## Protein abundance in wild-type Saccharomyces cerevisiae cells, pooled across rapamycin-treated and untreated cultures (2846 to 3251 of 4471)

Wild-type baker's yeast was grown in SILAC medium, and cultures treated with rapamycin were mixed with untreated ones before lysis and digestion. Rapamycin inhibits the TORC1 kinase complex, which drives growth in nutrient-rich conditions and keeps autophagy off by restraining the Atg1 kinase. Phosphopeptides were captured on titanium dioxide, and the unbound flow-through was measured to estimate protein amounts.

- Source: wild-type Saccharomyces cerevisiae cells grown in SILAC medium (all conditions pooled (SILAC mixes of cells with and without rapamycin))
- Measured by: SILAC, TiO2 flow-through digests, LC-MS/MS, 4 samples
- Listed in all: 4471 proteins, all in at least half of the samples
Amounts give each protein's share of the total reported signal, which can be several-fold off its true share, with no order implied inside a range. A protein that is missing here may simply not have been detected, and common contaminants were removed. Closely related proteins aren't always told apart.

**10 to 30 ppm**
Gene name,Description
EBS1,Nonsense-mediated mRNA decay factor EBS1
GID8,GID complex subunit 8
GRR1,SCF E3 ubiquitin ligase complex F-box protein GRR1
GTR1,GTP-binding protein GTR1
KRE9,Cell wall synthesis protein KRE9
LGE1,Transcriptional regulatory protein LGE1
NAR1,Cytosolic Fe-S cluster assembly factor NAR1
OCA1,Putative tyrosine-protein phosphatase OCA1
OPI3,Phosphatidyl-N-methylethanolamine N-methyltransferase
PDC5,Pyruvate decarboxylase isozyme 2
SLM2,"Phosphatidylinositol 4,5-bisphosphate-binding protein SLM2"
SRB4,Mediator of RNA polymerase II transcription subunit 17
UMP1,Proteasome maturation factor UMP1
VOA1,V0 assembly protein 1
YCR043C,Uncharacterized protein YCR043C
YLF2,Obg-like ATPase homolog
YPI1,Type 1 phosphatases regulator YPI1

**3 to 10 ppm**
Gene,Name
ADH2,Alcohol dehydrogenase 2
AGC1,Mitochondrial aspartate-glutamate transporter AGC1
AGP2,General amino acid permease AGP2
AIM14,Probable metalloreductase AIM14
AIM25,Altered inheritance rate of mitochondria protein 25
AIM3,Altered inheritance of mitochondria protein 3
ALG6,"Dolichyl pyrophosphate Man9GlcNAc2 alpha-1,3-glucosyltransferase"
ALT2,Inactive alanine aminotransferase
ALY2,Arrestin-related trafficking adapter 3
ANT1,Peroxisomal adenine nucleotide transporter 1
APA2,"Diadenosine 5',5'''-P1,P4-tetraphosphate phosphorylase 2"
APS2,AP-2 complex subunit sigma
ARE1,Sterol O-acyltransferase 1
ASE1,Anaphase spindle elongation protein
ASM4,Nucleoporin ASM4
AST2,Protein AST2
ATG1,Serine/threonine-protein kinase ATG1
ATG18,Autophagy-related protein 18
ATG3,Autophagy-related protein 3
ATG31,Autophagy-related protein 31
ATG7,Ubiquitin-like modifier-activating enzyme ATG7
ATM1,"Iron-sulfur clusters transporter ATM1, mitochondrial"
ATO3,Ammonia transport outward protein 3
ATP10,Mitochondrial ATPase complex subunit ATP10
BCH2,Protein BCH2
BCK1,Serine/threonine-protein kinase BCK1/SLK1/SSP31
BEM4,GTPase-GDP dissociation stimulator BEM4
BFA1,Mitotic check point protein BFA1
BNI4,Protein BNI4
BRF1,Transcription factor IIIB 70 kDa subunit
BRL1,Nucleus export protein BRL1
BUD23,18S rRNA (guanine(1575)-N(7))-methyltransferase
BUD7,Bud site selection protein 7
BUR2,Protein BUR2
CAF130,Protein CAF130
CBF2,Centromere DNA-binding protein complex CBF3 subunit A
CCC2,Copper-transporting ATPase
CDC13,Cell division control protein 13
CDC15,Cell division control protein 15
CDC16,Anaphase-promoting complex subunit CDC16
CDC27,Anaphase-promoting complex subunit CDC27
CDD1,Cytidine deaminase
CEF1,Pre-mRNA-splicing factor CEF1
CFT2,Cleavage factor two protein 2
CGR1,rRNA-processing protein CGR1
CIN2,Tubulin-specific chaperone C
CMR1,DNA damage-binding protein CMR1
COG1,Conserved oligomeric Golgi complex subunit 1
COG4,Conserved oligomeric Golgi complex subunit 4
COG7,Conserved oligomeric Golgi complex subunit 7
COS6,Protein COS6
COT1,Vacuolar zinc transporter COT1
COX20,"Cytochrome c oxidase assembly protein COX20, mitochondrial"
COX5B,"Cytochrome c oxidase subunit 5B, mitochondrial"
CPD1,"2',3'-cyclic-nucleotide 3'-phosphodiesterase"
CPR2,Peptidyl-prolyl cis-trans isomerase B
CRM2,Homeostatic regulator of DAG
CTF8,Chromosome transmission fidelity protein 8
CTK2,CTD kinase subunit beta
CTR86,Ataxin-10 homolog
CUE3,RQC trigger complex subunit CUE3
CUS1,Cold sensitive U2 snRNA suppressor 1
CWC22,Pre-mRNA-splicing factor CWC22
CYK3,Cytokinesis protein 3
CYT2,Holocytochrome-c1 synthase
DAD2,DASH complex subunit DAD2
DAM1,DASH complex subunit DAM1
DGK1,CTP-dependent diacylglycerol kinase 1
DML1,Protein DML1
DOS2,Protein DOS2
DPB3,DNA polymerase epsilon subunit C
DRN1,CWF19-like protein DRN1
DSS4,Protein DSS4
DUS4,tRNA-dihydrouridine(20a/20b) synthase [NAD(P)+]
EAR1,Protein EAR1
ECI1,"3,2-trans-enoyl-CoA isomerase"
ECM19,Protein ECM19
ECM2,Pre-mRNA-splicing factor SLT11
ECM25,Protein ECM25
ECM31,3-methyl-2-oxobutanoate hydroxymethyltransferase
ECM4,Glutathione S-transferase omega-like 2
ECT1,Ethanolamine-phosphate cytidylyltransferase
EFM4,Protein-lysine N-methyltransferase EFM4
EGH1,Ergosteryl-beta-glucosidase
EKI1,Ethanolamine kinase
ELM1,Serine/threonine-protein kinase ELM1
EMP46,Protein EMP46
ERG29,Ergosterol biosynthesis protein 29
ERP5,Protein ERP5
ESA1,Histone acetyltransferase ESA1
FAP1,FKBP12-associated protein 1
FAR1,Cyclin-dependent kinase inhibitor FAR1
FAR7,Factor arrest protein 7
FHL1,Pre-rRNA-processing protein FHL1
FIP1,Pre-mRNA polyadenylation factor FIP1
FMP25,"Protein FMP25, mitochondrial"
FMP40,"Protein adenylyltransferase SelO, mitochondrial"
FMP42,Protein FMP42
FMP46,"Putative redox protein FMP46, mitochondrial"
FRM2,nitroreductase FRM2
FRQ1,Calcium-binding protein NCS-1
FYV6,Protein FYV6
GAB1,GPI transamidase component GAB1
GAL80,Galactose/lactose metabolism regulatory protein GAL80
GCN5,Histone acetyltransferase GCN5
GEA1,ARF guanine-nucleotide exchange factor 1
GEF1,Anion/proton exchange transporter GEF1
GIS1,Transcriptional activator/repressor GIS1
GLE1,mRNA export factor GLE1
GMH1,Protein GMH1
GPG1,Heterotrimeric G protein gamma subunit GPG1
GPI13,GPI ethanolamine phosphate transferase 3
GTR2,GTP-binding protein GTR2
HFI1,SAGA complex subunit HFI1
HIP1,Histidine permease
HIR1,Protein HIR1
HIR2,Protein HIR2
HOS2,Probable histone deacetylase HOS2
HOS4,Protein HOS4
HOT1,High-osmolarity-induced transcription protein 1
HPA3,D-amino-acid N-acetyltransferase HPA3
HRD1,ERAD-associated E3 ubiquitin-protein ligase HRD1
HRQ1,ATP-dependent helicase HRQ1
HSF1,Heat shock transcription factor
HXT2,High-affinity glucose transporter HXT2
HXT4,Low-affinity glucose transporter HXT4
ICE2,Protein ICE2
ICP55,Intermediate cleaving peptidase 55
IES2,Ino eighty subunit 2
IES3,Ino eighty subunit 3
IES4,Ino eighty subunit 4
IES6,Chromatin-remodeling complex subunit IES6
IKS1,Probable serine/threonine-protein kinase IKS1
INA22,Inner membrane assembly complex subunit 22
INM2,Inositol monophosphatase 2
IRC22,Increased recombination centers protein 22
IST1,Vacuolar protein sorting-associated protein IST1
JEM1,DnaJ-like chaperone JEM1
KEI1,Inositol phosphorylceramide synthase regulatory subunit KEI1
KEL2,Kelch repeat-containing protein 2
KIN28,Serine/threonine-protein kinase KIN28
KIN3,Serine/threonine-protein kinase KIN3
KIN4,Serine/threonine-protein kinase KIN4
KKQ8,Probable serine/threonine-protein kinase KKQ8
LAM6,Membrane-anchored lipid-binding protein LAM6
LAS1,Protein LAS1
LCB3,Dihydrosphingosine 1-phosphate phosphatase LCB3
LCB5,Sphingoid long chain base kinase 5
LCL2,Long chronological lifespan protein 2
LCL3,Probable endonuclease LCL3
LDH1,Lipid droplet hydrolase 1
LDO45,Lipid droplet organization protein LDO45
LEA1,U2 small nuclear ribonucleoprotein A'
LOT6,NAD(P)H-dependent FMN reductase LOT6
LRE1,Laminarase-resistance protein LRE1
LTE1,Guanine nucleotide exchange factor LTE1
MAD2,Mitotic spindle checkpoint component MAD2
MAG1,DNA-3-methyladenine glycosylase
MAK31,"N-alpha-acetyltransferase 38, NatC auxiliary subunit"
MBP1,Transcription factor MBP1
MCP2,ABC1 family protein MCP2
MDM35,Mitochondrial distribution and morphology protein 35
MEC1,Serine/threonine-protein kinase MEC1
MED2,Mediator of RNA polymerase II transcription subunit 2
MEP1,Ammonium transporter MEP1
MET18,DNA repair/transcription protein MET18/MMS19
MFB1,Mitochondrial F-box protein MFB1
MGR3,Mitochondrial inner membrane i-AAA protease supercomplex subunit MGR3
MKC7,Aspartic proteinase MKC7
MKK1,MAP kinase kinase MKK1/SSP32
MKS1,Negative regulator of RAS-cAMP pathway
MMM1,Maintenance of mitochondrial morphology protein 1
MMS1,E3 ubiquitin-protein ligase linker protein MMS1
MMT1,Mitochondrial metal transporter 1
MMT2,Mitochondrial metal transporter 2
MNL2,Putative endoplasmic reticulum mannosidase MNL2
MOD5,tRNA dimethylallyltransferase
MPC2,Mitochondrial pyruvate carrier 2
MPO1,2-hydroxy-palmitic acid dioxygenase MPO1
MRP2,Small ribosomal subunit protein uS14m
MRPL28,Large ribosomal subunit protein mL40
MRPL31,Large ribosomal subunit protein mL60
MRPL38,Large ribosomal subunit protein uL14m
MRPL39,Large ribosomal subunit protein bL33m
MRPL4,Large ribosomal subunit protein uL29m
MRPL44,Large ribosomal subunit protein mL53
MRS1,Mitochondrial RNA-splicing protein MRS1
MSE1,"Glutamate--tRNA ligase, mitochondrial"
MSN2,Zinc finger protein MSN2
MSN4,Zinc finger protein MSN4
MSS4,Phosphatidylinositol 4-phosphate 5-kinase MSS4
MSY1,"Tyrosine--tRNA ligase, mitochondrial"
NAM2,"Leucine--tRNA ligase, mitochondrial"
NAT3,N-terminal acetyltransferase B complex catalytic subunit NAT3
NBP35,Cytosolic Fe-S cluster assembly factor NBP35
NCA2,Nuclear control of ATPase protein 2
NCS2,Cytoplasmic tRNA 2-thiolation protein 2
NEM1,Nuclear envelope morphology protein 1
NGL1,RNA exonuclease NGL1
NNF1,Kinetochore-associated protein NNF1
NOC4,Nucleolar complex protein 4
NRT1,Nicotinamide riboside transporter 1
NVJ1,Nucleus-vacuole junction protein 1
OMS1,"Methyltransferase OMS1, mitochondrial"
ORC4,Origin recognition complex subunit 4
ORC5,Origin recognition complex subunit 5
ORM2,Protein ORM2
OST5,Dolichyl-diphosphooligosaccharide--protein glycosyltransferase subunit OST5
OXA1,Mitochondrial inner membrane protein OXA1
PAH1,Phosphatidic acid phosphohydrolase 1
PAN3,PAN2-PAN3 deadenylation complex subunit PAN3
PCL6,PHO85 cyclin-6
PEP3,Vacuolar membrane protein PEP3
PEP8,Carboxypeptidase Y-deficient protein 8
PET112,"Glutamyl-tRNA(Gln) amidotransferase subunit B, mitochondrial"
PET127,Putative mitochondrial translation system component PET127
PET54,Protein PET54
PEX15,Peroxisomal membrane protein PEX15
PEX6,Peroxisomal ATPase PEX6
PFS2,Polyadenylation factor subunit 2
PHO2,Regulatory protein PHO2
PHO23,Transcriptional regulatory protein PHO23
PHO87,Inorganic phosphate transporter PHO87
PIB2,Glutamine sensor PIB2
PKH1,Serine/threonine-protein kinase PKH1
PKH2,Serine/threonine-protein kinase PKH2
PMT5,Dolichyl-phosphate-mannose--protein mannosyltransferase 5
PMT6,Dolichyl-phosphate-mannose--protein mannosyltransferase 6
PMT7,Probable dolichyl-phosphate-mannose--protein mannosyltransferase 7
POC4,Proteasome chaperone 4
POF1,Nicotinamide mononucleotide adenylyltransferase
POL32,DNA polymerase delta subunit 3
POP5,Ribonuclease P/MRP protein subunit POP5
POP7,Ribonucleases P/MRP protein subunit POP7
PPH21,Serine/threonine-protein phosphatase PP2A-1 catalytic subunit
PPM2,tRNA wybutosine-synthesizing protein 4
PPS1,Dual specificity protein phosphatase PPS1
PRP11,Pre-mRNA-splicing factor PRP11
PRP22,Pre-mRNA-splicing factor ATP-dependent RNA helicase PRP22
PRP28,Pre-mRNA-splicing ATP-dependent RNA helicase PRP28
PRP46,Pre-mRNA-splicing factor PRP46
RAD5,DNA repair protein RAD5
RAD7,DNA repair protein RAD7
RAM1,Protein farnesyltransferase subunit beta
RBS1,RNA-binding suppressor of PAS kinase protein 1
RCF1,"Respiratory supercomplex factor 1, mitochondrial"
REP1,Partitioning protein REP1
REX3,RNA exonuclease 3
RGA1,Rho-type GTPase-activating protein 1
RHO4,GTP-binding protein RHO4
RIM2,Mitochondrial pyrimidine nucleotide transporter RIM2
RIO1,Serine/threonine-protein kinase RIO1
RNH201,Ribonuclease H2 subunit A
RNT1,Ribonuclease 3
ROD1,Protein ROD1
RPC11,DNA-directed RNA polymerase III subunit RPC10
RPC25,DNA-directed RNA polymerase III subunit RPC8
RPH1,DNA damage-responsive transcriptional repressor RPH1
RPM2,"Ribonuclease P protein component, mitochondrial"
RRF1,"Ribosome-recycling factor, mitochondrial"
RRP36,rRNA biogenesis protein RRP36
RRP42,Exosome complex component RRP42
RSM22,"Ribosome assembly protein RSM22, mitochondrial"
RSM27,Small ribosomal subunit protein mS33
RTG3,Retrograde regulation protein 3
RTS2,Zinc finger protein RTS2
RTS3,Protein phosphatase type 2A regulatory subunit RTS3
RXT3,Transcriptional regulatory protein RXT3
SAD1,Pre-mRNA-splicing factor SAD1
SAF1,SCF-associated factor 1
SAM37,Sorting assembly machinery 37 kDa subunit
SBE22,Protein SBE22
SCO1,"Protein SCO1, mitochondrial"
SCO2,"Protein SCO2, mitochondrial"
SCS3,Acyl-coenzyme A diphosphatase SCS3
SCY1,Protein kinase-like protein SCY1
SDS3,Transcriptional regulatory protein SDS3
SEC6,Exocyst complex component SEC6
SEN2,tRNA-splicing endonuclease subunit SEN2
SGF29,SAGA complex subunit SGF29
SGF73,SAGA complex subunit SGF73
SHQ1,Protein SHQ1
SIF2,SIR4-interacting protein SIF2
SIP1,SNF1 protein kinase subunit beta-1
SIP3,Membrane-anchored lipid-binding protein SIP3
SIR3,Regulatory protein SIR3
SIW14,Inositol diphosphatase SIW14
SIZ1,E3 SUMO-protein ligase SIZ1
SKG3,Protein SKG3
SLG1,Protein SLG1
SMC5,Structural maintenance of chromosomes protein 5
SMC6,Structural maintenance of chromosomes protein 6
SNF6,Transcription regulatory protein SNF6
SNO1,Pyridoxal 5'-phosphate synthase subunit SNO1
SPC34,DASH complex subunit SPC34
SQS1,Protein SQS1
SRL2,Protein SRL2
SRN2,Protein SRN2
SSK1,Osmolarity two-component system protein SSK1
SSK2,MAP kinase kinase kinase SSK2
SSL1,General transcription and DNA repair factor IIH subunit SSL1
SSN2,Mediator of RNA polymerase II transcription subunit 13
SSU72,RNA polymerase II subunit A C-terminal domain phosphatase SSU72
STE11,Serine/threonine-protein kinase STE11
STE5,Protein STE5
SUN4,Probable secreted beta-glucosidase SUN4
SUR1,Mannosyl phosphorylinositol ceramide synthase SUR1
SUS1,SAGA complex subunit SUS1
SWC4,SWR1-complex protein 4
SYF2,Pre-mRNA-splicing factor SYF2
SYN8,Syntaxin-8
TAD3,tRNA-specific adenosine deaminase subunit TAD3
TAF7,Transcription initiation factor TFIID subunit 7
TAF8,Transcription initiation factor TFIID subunit 8
TEX1,Protein TEX1
TFB4,General transcription and DNA repair factor IIH subunit TFB4
TGL5,Triacylglycerol lipase 5
THI7/THI72,Thiamine transporter
THP2,THO complex subunit THP2
THP3,Protein THP3
TIM12,Mitochondrial import inner membrane translocase subunit TIM12
TIM18,Mitochondrial import inner membrane translocase subunit TIM18
TOF1,Topoisomerase 1-associated factor 1
TPK3,cAMP-dependent protein kinase type 3
TRM12,tRNA wybutosine-synthesizing protein 2
TSC11,Target of rapamycin complex 2 subunit TSC11
TSC3,Serine palmitoyltransferase-regulating protein TSC3
TUL1,Transmembrane E3 ubiquitin-protein ligase 1
UBP8,Ubiquitin carboxyl-terminal hydrolase 8
UIP4,ULP1-interacting protein 4
URN1,Pre-mRNA-splicing factor URN1
UTP30,Ribosome biogenesis protein UTP30
VAM7,Vacuolar morphogenesis protein 7
VAR1,Small ribosomal subunit protein uS3m
VHS2,Protein VHS2
VHS3,Phosphopantothenoylcysteine decarboxylase subunit VHS3
VMA22,Vacuolar ATPase assembly protein VMA22
VPS15,Serine/threonine-protein kinase VPS15
VPS25,Vacuolar protein-sorting-associated protein 25
VPS28,Vacuolar protein sorting-associated protein 28
VPS33,Vacuolar protein sorting-associated protein 33
VPS41,Vacuolar protein sorting-associated protein 41
VPS52,Vacuolar protein sorting-associated protein 52
VPS54,Vacuolar protein sorting-associated protein 54
VPS64,Vacuolar protein sorting-associated protein 64
VPS9,Vacuolar protein sorting-associated protein 9
VTS1,RNA-binding protein VTS1
XDJ1,DnaJ protein homolog XDJ1
YAE1,Protein YAE1
YAH1,"Adrenodoxin homolog, mitochondrial"
YAP1801,Clathrin coat assembly protein AP180A
YBL029C-A,UPF0768 protein YBL029C-A
YBP2,YAP1-binding protein 2
YDL073W,UPF0592 protein YDL073W
YDL129W,Uncharacterized protein YDL129W
YDR109C,D-ribulokinase YDR109C
YDR239C,Uncharacterized protein YDR239C
YDR461C-A,Uncharacterized protein YDR461C-A
YDR476C,Uncharacterized protein YDR476C
YDR541C,Putative uncharacterized oxidoreductase YDR541C
YGL159W,Uncharacterized protein YGL159W
YGL185C,Putative 2-hydroxyacid dehydrogenase YGL185C
YGR026W,Uncharacterized membrane protein YGR026W
YGR122W,Uncharacterized protein YGR122W
YHL018W,Putative pterin-4-alpha-carbinolamine dehydratase
YHR202W,Uncharacterized protein YHR202W
YIH1,Protein IMPACT homolog
YJL049W,Uncharacterized protein YJL049W
YJR124C,Uncharacterized membrane protein YJR124C
YJU2,Splicing factor YJU2
YKU70,ATP-dependent DNA helicase II subunit 1
YLR149C,Uncharacterized protein YLR149C
YLR177W,Uncharacterized protein YLR177W
YMC1,Mitochondrial glycine transporter YMC1
YML119W,Uncharacterized protein YML119W
YMR087W,Probable ADP-ribose 1''-phosphate phosphatase YML087W
YMR310C,Putative methyltransferase YMR310C
YNL050C,Uncharacterized protein YNL050C
YNR040W,Uncharacterized protein YNR040W
YPR022C,Zinc finger protein YPR022C
YPR147C,Lipid droplet-associated triacylglycerol lipase
YPT10,GTP-binding protein YPT10
YSC83,UPF0744 protein YSC83
YTA6,Probable 26S proteasome subunit YTA6
YTH1,mRNA 3'-end-processing protein YTH1
YUR1,Probable mannosyltransferase YUR1
ZDS1,Protein ZDS1
ZDS2,Protein ZDS2
ZRT1,Zinc-regulated transporter 1